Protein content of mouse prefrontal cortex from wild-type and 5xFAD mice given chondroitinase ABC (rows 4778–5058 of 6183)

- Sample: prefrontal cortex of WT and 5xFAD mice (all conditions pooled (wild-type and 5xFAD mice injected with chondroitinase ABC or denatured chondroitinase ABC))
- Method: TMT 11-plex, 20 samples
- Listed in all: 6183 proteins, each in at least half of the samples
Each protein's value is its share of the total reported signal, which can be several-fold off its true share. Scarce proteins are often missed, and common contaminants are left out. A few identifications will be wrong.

4778. Psmb9 (Proteasome subunit beta): 27 ppm, found in 10 of 20
4779. Adam9 (Disintegrin and metalloproteinase domain-containing protein 9): 27 ppm
4780. Nol9 (Polynucleotide 5'-hydroxyl-kinase NOL9): 27 ppm
4781. Ppcdc (Phosphopantothenoylcysteine decarboxylase): 27 ppm
4782. Tomm7 (Mitochondrial import receptor subunit TOM7 homolog): 27 ppm
4783. Abcg2 (ATP-binding cassette sub-family G member 2): 26 ppm
4784. Hpgds (Hematopoietic prostaglandin D synthase): 26 ppm, found in 10 of 20
4785. Septin5 (Septin): 26 ppm
4786. Niban1 (Protein Niban 1): 26 ppm
4787. Megf8 (Multiple epidermal growth factor-like domains protein 8): 26 ppm
4788. Rnase4 (Ribonuclease 4): 26 ppm
4789. Iqsec1 (IQ motif and SEC7 domain-containing protein 1): 26 ppm
4790. Ears2 (Nondiscriminating glutamyl-tRNA synthetase EARS2, mitochondrial): 26 ppm
4791. Pnpo (Pyridoxine-5'-phosphate oxidase): 26 ppm
4792. Fam13c (Family with sequence similarity 13, member C): 26 ppm
4793. Cfap20 (Cilia- and flagella-associated protein 20): 26 ppm
4794. Bnip2 (CRAL-TRIO domain-containing protein): 26 ppm
4795. Hddc2 (5'-deoxynucleotidase HDDC2): 26 ppm
4796. Srp19 (Signal recognition particle 19 kDa protein): 26 ppm
4797. Tle5 (TLE family member 5): 26 ppm
4798. Tmem230 (Transmembrane protein 230): 26 ppm
4799. Atg2a (Autophagy-related protein 2 homolog A): 26 ppm
4800. Rpa3 (Replication protein A 14 kDa subunit): 26 ppm
4801. Slc38a1 (Sodium-coupled neutral amino acid symporter 1): 26 ppm
4802. Foxred1 (FAD-dependent oxidoreductase domain-containing protein 1): 26 ppm, found in 10 of 20
4803. Heatr3 (Uncharacterized protein): 26 ppm
4804. Retreg3 (Reticulophagy regulator 3): 26 ppm
4805. Tmsb4x (Thymosin beta): 26 ppm, found in 10 of 20
4806. Hdac3 (Histone deacetylase): 26 ppm
4807. Dlgap1 (Disks large-associated protein 1): 26 ppm, found in 10 of 20
4808. Fam234a (Protein FAM234A): 26 ppm
4809. Fars2 (Phenylalanine--tRNA ligase, mitochondrial): 26 ppm
4810. Spryd4 (SPRY domain-containing protein 4): 26 ppm
4811. Fgf1 (Multifunctional fusion protein): 26 ppm
4812. Nmd3 (60S ribosomal export protein NMD3): 26 ppm
4813. Adck5 (Uncharacterized aarF domain-containing protein kinase 5): 26 ppm
4814. Cdk11b (Cdc2l1 protein): 26 ppm
4815. Grk5 (G protein-coupled receptor kinase): 26 ppm
4816. Fam219a (2310028H24Rik protein): 26 ppm, found in 10 of 20
4817. Coq6 (Ubiquinone biosynthesis monooxygenase COQ6, mitochondrial): 26 ppm
4818. Tox4 (TOX high mobility group box family member 4): 26 ppm
4819. Extl3 (Exostoses (Multiple)-like 3): 26 ppm
4820. Strip2 (Family with sequence similarity 40, member B): 26 ppm
4821. Usp48 (Ubiquitin carboxyl-terminal hydrolase 48): 26 ppm
4822. Aar2 (Protein AAR2 homolog): 26 ppm
4823. Pum1 (Pumilio homolog 1): 26 ppm
4824. Kctd21 (BTB/POZ domain-containing protein KCTD21): 26 ppm
4825. Mrpl9 (39S ribosomal protein L9, mitochondrial): 26 ppm
4826. Pip4p2 (Type 2 phosphatidylinositol 4,5-bisphosphate 4-phosphatase): 26 ppm
4827. Mrps26 (Small ribosomal subunit protein mS26): 26 ppm
4828. Wapl (Wings apart-like protein homolog): 26 ppm
4829. Rabepk (Rab9 effector protein with kelch motifs): 26 ppm, found in 10 of 20
4830. Rnf121 (RING-type domain-containing protein): 26 ppm, found in 10 of 20
4831. Saal1 (Synoviocyte proliferation-associated in collagen-induced arthritis 1): 26 ppm
4832. Slc15a2 (Proton-dependent high affinity oligopeptide transporter PepT2): 26 ppm
4833. Lama4 (Laminin subunit alpha-4): 26 ppm, found in 10 of 20
4834. Septin10 (Septin-10): 26 ppm
4835. Ccdc25 (Coiled-coil domain-containing protein 25): 25 ppm
4836. Banf1 (Barrier-to-autointegration factor): 25 ppm
4837. Myrip (Rab effector MyRIP): 25 ppm
4838. Dnmt1 (DNA (cytosine-5)-methyltransferase): 25 ppm
4839. Pdf (Peptide deformylase, mitochondrial): 25 ppm
4840. Heca (Hdc homolog, cell cycle regulator): 25 ppm
4841. Nudt10 (Diphosphoinositol polyphosphate phosphohydrolase 3-alpha): 25 ppm
4842. Scfd2 (Sec1 family domain-containing protein 2): 25 ppm
4843. Mtfp1 (Mitochondrial 18 kDa protein): 25 ppm
4844. Tmem62 (Transmembrane protein 62): 25 ppm
4845. Dr1 (Protein Dr1): 25 ppm
4846. Unc5c (Netrin receptor UNC5): 25 ppm
4847. Usp25 (Ubiquitin carboxyl-terminal hydrolase 25): 25 ppm
4848. Msi1 (RNA-binding protein Musashi homolog 1): 25 ppm
4849. Tdrd3 (Tudor domain-containing protein 3): 25 ppm
4850. Trhde (Thyrotropin-releasing hormone-degrading ectoenzyme): 25 ppm
4851. Srrm1 (Serine/arginine repetitive matrix protein 1): 25 ppm
4852. Nfix (Nuclear factor 1): 25 ppm
4853. Gigyf1 (GRB10-interacting GYF protein 1): 25 ppm
4854. Dip2c (Disco-interacting protein 2 homolog C): 25 ppm
4855. Kcna6 (Potassium voltage-gated channel subfamily A member 6): 25 ppm
4856. ATP6 (ATP synthase subunit a): 25 ppm
4857. Btbd10 (BTB/POZ domain-containing protein 10): 25 ppm
4858. Frs3 (Fibroblast growth factor receptor substrate 3): 25 ppm, found in 10 of 20
4859. Limd2 (LIM domain-containing protein 2): 25 ppm
4860. Tlcd4 (TLC domain-containing protein 4): 25 ppm
4861. Cpne8 (Copine-8): 25 ppm
4862. Ankrd45 (Ankyrin repeat domain-containing protein 45): 25 ppm
4863. Lss (Lanosterol synthase): 25 ppm
4864. Abi3 (ABI gene family member 3): 25 ppm
4865. Selenom (Selenoprotein M): 25 ppm
4866. Prkcz (Uncharacterized protein): 25 ppm
4867. Cisd3 (Cisd3 protein): 25 ppm
4868. Lrrc75a (Leucine-rich repeat-containing protein 75A): 25 ppm
4869. Spag7 (Sperm-associated antigen 7): 25 ppm
4870. Hcn4 (Potassium/sodium hyperpolarization-activated cyclic nucleotide-gated channel 4): 25 ppm
4871. S100a6 (Protein S100-A6): 25 ppm
4872. Slc16a7 (Monocarboxylate transporter 2): 25 ppm
4873. Cdh9 (Cadherin-9): 25 ppm
4874. Ppp1r3d (Protein phosphatase 1 regulatory subunit): 25 ppm
4875. Stx4 (Syntaxin-4): 25 ppm
4876. Dusp15 (Dual specificity protein phosphatase 15): 25 ppm
4877. Cacul1 (2700078E11Rik protein): 25 ppm
4878. Fam185a (Protein FAM185A): 25 ppm
4879. Sympk (Symplekin): 25 ppm
4880. Crybb1 (Beta-B1 crystallin): 25 ppm
4881. Celf2 (CUGBP Elav-like family member 2): 25 ppm
4882. Alpl (Alkaline phosphatase): 25 ppm
4883. Sqor (Sulfide:quinone oxidoreductase, mitochondrial): 24 ppm
4884. Col18a1 (Collagen alpha-1(XVIII) chain): 24 ppm
4885. Slc4a1ap (Solute carrier family 4 (Anion exchanger), member 1, adaptor protein): 24 ppm
4886. Tmem41a (Transmembrane protein 41A): 24 ppm
4887. Fastkd2 (FAST kinase domain-containing protein 2, mitochondrial): 24 ppm, found in 10 of 20
4888. Mib2 (E3 ubiquitin-protein ligase MIB2): 24 ppm
4889. Plekhm2 (Pleckstrin homology domain-containing family M member 2): 24 ppm
4890. Tmem178a (Transmembrane protein 178A): 24 ppm
4891. Aldh1l2 (Mitochondrial 10-formyltetrahydrofolate dehydrogenase): 24 ppm
4892. Csnk1g1 (Non-specific serine/threonine protein kinase): 24 ppm
4893. Cdk4 (Cyclin-dependent kinase 4): 24 ppm
4894. Dpagt1 (UDP-N-acetylglucosamine--dolichyl-phosphate N-acetylglucosaminephosphotransferase): 24 ppm
4895. Clasp2 (CLIP-associating protein 2): 24 ppm
4896. Scn3b (Sodium channel subunit beta-3): 24 ppm
4897. Lmbrd2 (G-protein coupled receptor-associated protein LMBRD2): 24 ppm
4898. Btaf1 (TBP-associated factor 170): 24 ppm
4899. Lin7b (Protein lin-7 homolog B): 24 ppm
4900. Ferry3 (FERRY endosomal RAB5 effector complex subunit 3): 24 ppm
4901. Mrpl22 (Large ribosomal subunit protein uL22m): 24 ppm
4902. Apoa4 (Apoa4 protein): 24 ppm
4903. Dusp14 (Protein-tyrosine-phosphatase): 24 ppm
4904. Satb2 (DNA-binding protein SATB): 24 ppm
4905. Galk2 (N-acetylgalactosamine kinase): 24 ppm
4906. Eefsec (Selenocysteine-specific elongation factor): 24 ppm
4907. Ahctf1 (Protein ELYS): 24 ppm
4908. Acvr1c (Receptor protein serine/threonine kinase): 24 ppm
4909. Gjb6 (Gap junction protein): 24 ppm
4910. Msmo1 (Methylsterol monooxygenase 1): 24 ppm
4911. Adprs (ADP-ribosylhydrolase ARH3): 24 ppm
4912. Pcbd2 (4a-hydroxytetrahydrobiopterin dehydratase): 24 ppm
4913. Sumo1 (Small ubiquitin-related modifier 1): 24 ppm
4914. Evi5 (Ecotropic viral integration site 5 protein): 24 ppm
4915. Arhgef1 (Rho guanine nucleotide exchange factor 1): 24 ppm
4916. Unc45a (Protein unc-45 homolog A): 24 ppm
4917. Dbndd1 (Dysbindin domain-containing protein 1): 24 ppm
4918. Taf10 (Transcription initiation factor TFIID subunit 10): 24 ppm
4919. Luc7l (Uncharacterized protein): 24 ppm
4920. 0610009B22Rik (RIKEN cDNA 0610009B22 gene): 24 ppm, found in 10 of 20
4921. Larp4b (La-related protein 4B): 24 ppm
4922. Smg6 (Telomerase-binding protein EST1A): 24 ppm
4923. Mgst3 (Glutathione S-transferase 3, mitochondrial): 24 ppm
4924. Ciao2b (Cytosolic iron-sulfur assembly component 2B): 24 ppm
4925. Q8BW35 (Acyl-coenzyme A oxidase): 24 ppm, found in 10 of 20
4926. Slc6a2 (Transporter): 24 ppm
4927. Bbs2 (BBSome complex member BBS2): 24 ppm
4928. Apoh (Apolipoprotein H): 24 ppm, found in 10 of 20
4929. Kcnh7 (Voltage-gated inwardly rectifying potassium channel KCNH7): 24 ppm
4930. Lyrm1 (LYR motif-containing protein 1): 24 ppm
4931. Bop1 (Ribosome biogenesis protein BOP1): 24 ppm
4932. Ppip5k2 (Inositol hexakisphosphate and diphosphoinositol-pentakisphosphate kinase 2): 24 ppm
4933. Tmeff2 (Tomoregulin-2): 24 ppm
4934. Nars2 (Asparagine--tRNA ligase): 24 ppm
4935. Tmem109 (Transmembrane protein 109): 24 ppm
4936. Polr2d (DNA-directed RNA polymerase II subunit RPB4): 24 ppm
4937. Esam (Uncharacterized protein): 24 ppm
4938. Taf15 (TAF15 RNA polymerase II, TATA box binding protein (TBP)-associated factor): 24 ppm
4939. Nudt12 (NAD-capped RNA hydrolase NUDT12): 23 ppm
4940. Mcur1 (Mitochondrial calcium uniporter regulator 1): 23 ppm
4941. Igkv12-44 (Immunoglobulin kappa variable 12-44): 23 ppm, found in 10 of 20
4942. Rfk (Riboflavin kinase): 23 ppm
4943. Arf2 (ADP-ribosylation factor 2): 23 ppm
4944. Cnot2 (NOT2_3_5 domain-containing protein): 23 ppm, found in 10 of 20
4945. Tomm20 (Mitochondrial import receptor subunit TOM20 homolog): 23 ppm
4946. Lrtm2 (Leucine-rich repeat and transmembrane domain-containing protein 2): 23 ppm
4947. Asah2 (Neutral ceramidase): 23 ppm
4948. Fchsd2 (F-BAR domain-containing protein): 23 ppm, found in 10 of 20
4949. Lrrk2 (Leucine-rich repeat serine/threonine-protein kinase 2): 23 ppm
4950. Gale (UDP-glucose 4-epimerase): 23 ppm
4951. Gca (Grancalcin): 23 ppm, found in 10 of 20
4952. Acad12 (Acyl-Coenzyme A dehydrogenase family, member 12): 23 ppm, found in 10 of 20
4953. Arpp19 (cAMP-regulated phosphoprotein 19): 23 ppm
4954. Hs1bp3 (HCLS1-binding protein 3): 23 ppm, found in 10 of 20
4955. Nup50 (Nuclear pore complex protein Nup50): 23 ppm, found in 10 of 20
4956. Atg101 (Autophagy-related protein 101): 23 ppm
4957. Fen1 (Flap endonuclease 1): 23 ppm
4958. Olfm3 (Noelin-3): 23 ppm, found in 10 of 20
4959. Pdha2 (Pyruvate dehydrogenase E1 component subunit alpha): 23 ppm
4960. Tmem126b (Complex I assembly factor TMEM126B, mitochondrial): 23 ppm
4961. Edem3 (ER degradation-enhancing alpha-mannosidase-like protein 3): 23 ppm
4962. Gtf2f1 (General transcription factor IIF subunit 1): 23 ppm
4963. Kcnq3 (Potassium voltage-gated channel subfamily KQT member 3): 23 ppm, found in 10 of 20
4964. Bicd1 (Protein bicaudal D homolog 1): 23 ppm
4965. Lrrc8d (Pannexin_like domain-containing protein): 23 ppm
4966. Flrt3 (Leucine-rich repeat transmembrane protein FLRT3): 23 ppm
4967. Slc24a4 (Slc24a4 protein): 23 ppm, found in 10 of 20
4968. Zc3hav1 (Zinc finger CCCH-type antiviral protein 1): 23 ppm
4969. Ciao1 (Probable cytosolic iron-sulfur protein assembly protein CIAO1): 23 ppm
4970. Arhgef25 (Rho guanine nucleotide exchange factor 25): 23 ppm
4971. Mrps34 (Small ribosomal subunit protein mS34): 23 ppm
4972. Stx5a (Syntaxin 5A): 23 ppm, found in 10 of 20
4973. Q8BKH0 (Rap1 GTPase-GDP dissociation stimulator 1): 23 ppm
4974. Bag2 (BAG family molecular chaperone regulator 2): 23 ppm
4975. Dock2 (Dedicator of cytokinesis protein 2): 23 ppm
4976. Psma2 (Proteasome subunit alpha type-2): 23 ppm
4977. Lmln (Leishmanolysin-like peptidase): 23 ppm
4978. Psmb10 (Proteasome subunit beta): 23 ppm
4979. Enc1 (Ectoderm-neural cortex protein 1): 23 ppm
4980. Nelfa (HDAg domain-containing protein): 23 ppm
4981. Uprt (Uracil phosphoribosyltransferase homolog): 23 ppm
4982. Zc3hc1 (Nuclear-interacting partner of ALK): 23 ppm, found in 10 of 20
4983. Ppp1r3g (Protein phosphatase 1 regulatory subunit 3G): 23 ppm
4984. Mad2l1bp (MAD2L1-binding protein): 23 ppm
4985. Adgra1 (Gpr123 protein): 23 ppm
4986. Nlk (Serine/threonine-protein kinase NLK): 23 ppm
4987. Plekhg1 (Plekhg1 protein): 23 ppm
4988. Mrps28 (Small ribosomal subunit protein bS1m): 23 ppm
4989. Akap11 (A kinase (PRKA) anchor protein 11): 23 ppm
4990. Tns3 (Tensin-3): 23 ppm
4991. Hspa1a (Heat shock 70 kDa protein 1A): 23 ppm
4992. Cables1 (CDK5 and Abl enzyme substrate 1): 23 ppm
4993. Psmf1 (Proteasome inhibitor PI31 subunit): 23 ppm
4994. Rac3 (RAS-related C3 botulinum substrate 3): 23 ppm
4995. Lipe (Hormone-sensitive lipase): 23 ppm
4996. Otulin (Ubiquitin thioesterase otulin): 23 ppm
4997. Kctd2 (BTB/POZ domain-containing protein KCTD2): 23 ppm
4998. Bok (Bcl-2-related ovarian killer protein): 23 ppm
4999. Rassf5 (Ras association domain-containing protein 5): 23 ppm
5000. Endog (Endonuclease G, mitochondrial): 23 ppm
5001. Ddx20 (RNA helicase): 23 ppm
5002. Tmppe (Transmembrane protein with metallophosphoesterase domain): 23 ppm
5003. Vamp3 (Vesicle-associated membrane protein 3): 23 ppm
5004. Senp3 (Sentrin-specific protease 3): 23 ppm
5005. Wdr18 (WD repeat-containing protein 18): 22 ppm
5006. Reln (Reelin): 22 ppm
5007. Pja1 (E3 ubiquitin-protein ligase Praja-1): 22 ppm
5008. Gtf2a1 (Gtf2a1 protein): 22 ppm
5009. Sh3rf1 (E3 ubiquitin-protein ligase SH3RF1): 22 ppm
5010. Gskip (GSK3B-interacting protein): 22 ppm
5011. Sgsm2 (Small G protein signaling modulator 2): 22 ppm
5012. Tmsb15l (Thymosin beta 15b-like): 22 ppm
5013. Mrps18b (28S ribosomal protein S18-2, mitochondrial): 22 ppm
5014. Dcun1d3 (DCN1-like protein 3): 22 ppm
5015. Ctsc (Cathepsin C): 22 ppm
5016. Neurl4 (Neurl4 protein): 22 ppm
5017. Aars2 (Alanine--tRNA ligase, mitochondrial): 22 ppm, found in 10 of 20
5018. Fam184a (Family with sequence similarity 184, member A): 22 ppm
5019. Ddx39a (RNA helicase): 22 ppm
5020. Cep41 (Rhodanese domain-containing protein): 22 ppm
5021. Pla2g7 (Platelet-activating factor acetylhydrolase): 22 ppm
5022. Abl1 (Tyrosine-protein kinase): 22 ppm
5023. Gas2l1 (GAS2-like protein 1): 22 ppm
5024. Ano6 (Anoctamin-6): 22 ppm, found in 10 of 20
5025. Phf2 (Lysine-specific demethylase PHF2): 22 ppm
5026. Mrps18c (Small ribosomal subunit protein bS18m): 22 ppm, found in 10 of 20
5027. Rassf2 (Ras association domain-containing protein 2): 22 ppm
5028. Sphk2 (Sphingosine kinase 2): 22 ppm
5029. Exosc9 (Exosome complex component RRP45): 22 ppm
5030. Fntb (Protein farnesyltransferase subunit beta): 22 ppm
5031. Q3UCR6 (NICE-3): 22 ppm, found in 10 of 20
5032. Map3k10 (Mitogen-activated protein kinase kinase kinase): 22 ppm
5033. Scaf8 (SR-related and CTD-associated factor 8): 22 ppm
5034. Glrx5 (Glutaredoxin-related protein 5, mitochondrial): 22 ppm
5035. H1-1 (Histone H1.1): 22 ppm
5036. Rpap1 (RNA polymerase II-associated protein 1): 22 ppm
5037. Lsm6 (U6 snRNA-associated Sm-like protein LSm6): 22 ppm
5038. Etnppl (Ethanolamine-phosphate phospho-lyase): 22 ppm
5039. Selenof (Selenoprotein F): 22 ppm, found in 10 of 20
5040. Lysmd1 (LysM and putative peptidoglycan-binding domain-containing protein 1): 22 ppm
5041. Ccdc85c (Coiled-coil domain-containing protein 85C): 22 ppm
5042. Taz (Tafazzin family protein): 22 ppm
5043. Gpc5 (Glypican-5): 22 ppm
5044. Prpf4 (PRP4 pre-mRNA processing factor 4 homolog (Yeast)): 22 ppm
5045. Cpeb3 (Cytoplasmic polyadenylation element-binding protein 3): 22 ppm
5046. Rims4 (Uncharacterized protein): 22 ppm
5047. Uqcrh (Cytochrome b-c1 complex subunit 6, mitochondrial): 22 ppm
5048. Slc7a2 (Cationic amino acid transporter 2): 22 ppm
5049. Ganc (Neutral alpha-glucosidase C): 22 ppm
5050. Entrep2 (Protein ENTREP2): 22 ppm
5051. Rer1 (Protein RER1): 22 ppm
5052. Kcmf1 (E3 ubiquitin-protein ligase KCMF1): 22 ppm
5053. Plcd3 (1-phosphatidylinositol 4,5-bisphosphate phosphodiesterase delta-3): 22 ppm, found in 10 of 20
5054. Fgd1 (Uncharacterized protein): 22 ppm
5055. Vcan (Versican core protein): 22 ppm
5056. Adnp (Activity-dependent neuroprotector homeobox protein): 22 ppm
5057. Cd44 (CD44 antigen): 22 ppm
5058. Eny2 (Transcription and mRNA export factor ENY2): 22 ppm